## KNG2 (Kininogen-2) in Bos taurus

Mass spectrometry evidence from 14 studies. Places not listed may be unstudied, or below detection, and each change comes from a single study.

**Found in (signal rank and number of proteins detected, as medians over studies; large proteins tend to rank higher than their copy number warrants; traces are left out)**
• blood serum — #94 of 400 (1 study)
• blood plasma — #71 of 220 (2 studies, 63 to 79)
• 4-6 cell embryo — #530 of 1600 (1 study)
• submandibular gland — #790 of 3100 (1 study)
• corpus luteum — #730 of 1700 (1 study)
• 8-12 cell embryo — #720 of 1600 (1 study)
• vitreous humor — #670 of 1200 (1 study)
• testis — #2200 of 4400 (1 study)
• anterior pituitary — #2400 of 3800 (1 study)
• kidney — #3000 of 5200 (1 study)

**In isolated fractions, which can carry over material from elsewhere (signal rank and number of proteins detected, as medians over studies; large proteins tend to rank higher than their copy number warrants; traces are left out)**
• milk, extracellular vesicles — #50 of 490 (1 study)
• fetal bovine serum, small extracellular vesicles — #130 of 800 (1 study)
• blood serum, filter-retained particles — #180 of 1100 (1 study)
• uterine fluid, extracellular vesicles — #360 of 2100 (1 study)

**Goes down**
• heat inactivation after EV depletion vs no heat inactivation [small extracellular vesicles isolated by ultracentrifugation from foetal bovine serum]: 2.7-fold (n=3)
• heat inactivation after EV depletion vs heat inactivation before EV depletion [small extracellular vesicles isolated by ultracentrifugation from foetal bovine serum]: 4.4-fold (n=3)